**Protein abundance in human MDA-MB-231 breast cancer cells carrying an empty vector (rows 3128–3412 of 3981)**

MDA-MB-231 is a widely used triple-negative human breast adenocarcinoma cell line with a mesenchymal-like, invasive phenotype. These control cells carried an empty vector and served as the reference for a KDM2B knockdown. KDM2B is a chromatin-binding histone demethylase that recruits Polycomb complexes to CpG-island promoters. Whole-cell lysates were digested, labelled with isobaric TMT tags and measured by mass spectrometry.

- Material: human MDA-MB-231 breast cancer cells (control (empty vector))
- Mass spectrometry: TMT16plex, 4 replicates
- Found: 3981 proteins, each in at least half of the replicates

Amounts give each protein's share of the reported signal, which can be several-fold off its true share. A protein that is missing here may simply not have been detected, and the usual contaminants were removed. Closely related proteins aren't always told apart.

Rank	Gene name	Share (ppm)
3128	HAUS6	9.1
3129	RIDA	9.1
3130	NR2C2AP	9.1
3131	SEL1L	9.1
3132	SPC24	9
3133	FAHD2A	9
3134	TIMM21	9
3135	CCDC25	9
3136	NFS1	9
3137	CYB5R1	9
3138	AKAP10	9
3139	NMT2	8.9
3140	BRD2	8.9
3141	TMX4	8.9
3142	USP48	8.8
3143	LRCH3	8.8
3144	SNTB2	8.7
3145	NDUFS8	8.7
3146	NFYC	8.6
3147	TMED1	8.6
3148	CALCOCO2	8.6
3149	RNF2	8.6
3150	CASK	8.6
3151	MTCH1	8.6
3152	AGRN	8.6
3153	ZMYND8	8.6
3154	SBNO1	8.6
3155	FYCO1	8.6
3156	NUDT4	8.6
3157	YOD1	8.6
3158	CHAF1B	8.6
3159	NIT1	8.6
3160	ITGAV	8.6
3161	CCDC43	8.6
3162	CDK12	8.5
3163	KCTD14	8.5
3164	DHRS11	8.4
3165	PPP1CC	8.4
3166	CRYZL1	8.4
3167	PPP2R5C	8.4
3168	DPF2	8.4
3169	RPTOR	8.4
3170	KATNB1	8.4
3171	SLC35B2	8.4
3172	SHCBP1	8.4
3173	BIRC6	8.4
3174	WDR62	8.4
3175	RSRC1	8.4
3176	ZC3H7B	8.4
3177	CHMP1B	8.4
3178	XRCC1	8.4
3179	RBFOX2	8.3
3180	EXOC8	8.3
3181	SURF2	8.3
3182	TPP1	8.3
3183	NACC1	8.3
3184	WASHC4	8.3
3185	FKBP10	8.3
3186	SMARCA1	8.3
3187	ELP4	8.2
3188	MRPL21	8.2
3189	LYRM7	8.2
3190	MED8	8.2
3191	HLA-B	8.2
3192	TOX4	8.2
3193	PNKP	8.1
3194	SCAMP2	8.1
3195	CDC42EP1	8.1
3196	MAPK9	8.1
3197	BRPF1	8.1
3198	SCAMP1	8.1
3199	RING1	8.1
3200	MEAF6	8.1
3201	MRPL15	8.1
3202	COG3	8.1
3203	PTBP3	8
3204	ARHGAP35	8
3205	SPTLC1	8
3206	CPPED1	8
3207	UBXN6	7.9
3208	INTS4	7.9
3209	ESAM	7.9
3210	FIBP	7.9
3211	SPECC1L	7.9
3212	PPAN	7.9
3213	HDGFL3	7.9
3214	RAPGEF6	7.9
3215	MYEF2	7.9
3216	ORC5	7.8
3217	TERF2IP	7.8
3218	OASL	7.8
3219	TNFAIP8	7.8
3220	NSRP1	7.8
3221	RPP14	7.8
3222	GALNT3	7.8
3223	CTTNBP2NL	7.7
3224	HEXA	7.7
3225	CLASP1	7.7
3226	MYL6B	7.7
3227	STAT1	7.6
3228	WDR11	7.6
3229	DMAP1	7.6
3230	GINS4	7.6
3231	PNPO	7.6
3232	MAP3K7	7.6
3233	OTUD7B	7.6
3234	MEN1	7.5
3235	PAXBP1	7.5
3236	SAMM50	7.5
3237	VAMP8	7.5
3238	BCAR3	7.5
3239	NCK1	7.5
3240	CD320	7.5
3241	ZNHIT2	7.5
3242	RINT1	7.5
3243	SMC6	7.5
3244	MRPS5	7.5
3245	GPC1	7.5
3246	PRPF38A	7.4
3247	RABGAP1	7.4
3248	EPPK1	7.4
3249	GOLM1	7.4
3250	AUP1	7.4
3251	GSTCD	7.4
3252	MMUT	7.4
3253	QSOX1	7.4
3254	PDLIM4	7.3
3255	CHURC1	7.3
3256	MORF4L1	7.3
3257	IRF2BP1	7.3
3258	IRF2BP2	7.3
3259	OS9	7.3
3260	ANKS1A	7.3
3261	PPIP5K2	7.3
3262	SUGP2	7.3
3263	NOL8	7.3
3264	DERA	7.3
3265	SCRN3	7.3
3266	RPAP1	7.2
3267	CC2D1B	7.2
3268	WRNIP1	7.2
3269	BOD1L1	7.2
3270	MRI1	7.2
3271	DKK1	7.2
3272	CEP97	7.2
3273	NPC1	7.1
3274	EPDR1	7.1
3275	TRIM32	7.1
3276	PPFIA1	7.1
3277	MRPL3	7.1
3278	TRADD	7.1
3279	ARG2	7
3280	CCDC9	7
3281	CTDP1	7
3282	PEF1	7
3283	SUPT4H1	7
3284	NAA16	7
3285	HAUS4	7
3286	CARNMT1	7
3287	FNBP1L	6.9
3288	VAMP7	6.9
3289	ARFGAP3	6.9
3290	CD2BP2	6.9
3291	DUSP11	6.9
3292	PLEKHA5	6.9
3293	PIGT	6.8
3294	NCKIPSD	6.8
3295	ROCK1	6.8
3296	EIF2D	6.8
3297	SMARCD1	6.8
3298	TAF8	6.7
3299	SH3BP5L	6.7
3300	SPART	6.7
3301	SCAMP4	6.7
3302	AJUBA	6.7
3303	MRPL32	6.7
3304	SNF8	6.7
3305	DNAJA3	6.7
3306	RTN3	6.7
3307	PHF14	6.7
3308	UBR2	6.7
3309	LIG4	6.6
3310	CSRP2	6.6
3311	IRF2BPL	6.6
3312	INTS2	6.6
3313	PACS1	6.6
3314	KIF3A	6.6
3315	TMEM165	6.6
3316	MYADM	6.6
3317	MALT1	6.6
3318	ARMC1	6.6
3319	DOCK5	6.5
3320	UBE2R2	6.5
3321	NDC1	6.5
3322	BUD23	6.5
3323	VPS26B	6.5
3324	WDR73	6.5
3325	ALKBH5	6.5
3326	HELLS	6.5
3327	MRPL41	6.5
3328	PTPN2	6.5
3329	CDCA8	6.5
3330	ARPIN	6.5
3331	TRAPPC4	6.5
3332	NMI	6.4
3333	THG1L	6.4
3334	RPS6KB1	6.4
3335	ELP2	6.4
3336	STX12	6.4
3337	TNS1	6.4
3338	PARP4	6.3
3339	TAMM41	6.3
3340	CHMP6	6.3
3341	NFATC2	6.3
3342	VAMP3	6.3
3343	VPS50	6.2
3344	ZC3HAV1L	6.2
3345	SOWAHC	6.2
3346	MIA3	6.2
3347	BRAP	6.2
3348	RBMS1	6.2
3349	RAB27A	6.2
3350	MLF2	6.2
3351	TTK	6.2
3352	LYZ	6.2
3353	DCAF7	6.2
3354	ATP6V1D	6.1
3355	GLYR1	6.1
3356	IKBKB	6.1
3357	TAF10	6.1
3358	EHMT1	6.1
3359	PRCC	6
3360	RPS6KA4	6
3361	RBBP6	6
3362	ANAPC16	6
3363	PRTFDC1	6
3364	FNTB	6
3365	GPN3	6
3366	MAN2C1	6
3367	SLC25A11	6
3368	PTPRF	5.9
3369	MDP1	5.9
3370	TOM1L2	5.9
3371	WASF1	5.9
3372	CLIC6	5.9
3373	EHBP1	5.8
3374	C2orf49	5.8
3375	NCAPD3	5.8
3376	TBP	5.8
3377	HECTD3	5.8
3378	C9orf40	5.8
3379	ERI3	5.8
3380	MTA1	5.8
3381	COG1	5.8
3382	TAOK1	5.8
3383	STX8	5.7
3384	C3orf38	5.7
3385	EXOC2	5.7
3386	DDX31	5.7
3387	SPANXB1	5.7
3388	PGAM5	5.7
3389	COMMD4	5.7
3390	COG7	5.7
3391	RNF214	5.7
3392	PIP4K2C	5.7
3393	TCEAL3	5.7
3394	CRIPT	5.6
3395	GNA13	5.6
3396	SUGP1	5.6
3397	SNRNP27	5.6
3398	ZBTB7A	5.6
3399	TOR1B	5.6
3400	MAN2B1	5.6
3401	NR3C1	5.6
3402	RAB23	5.6
3403	PYM1	5.6
3404	PRNP	5.6
3405	UBL7	5.5
3406	ATM	5.5
3407	MFGE8	5.5
3408	ZNHIT6	5.5
3409	ARHGAP18	5.5
3410	NECTIN2	5.5
3411	HAUS8	5.5
3412	BAZ2A	5.5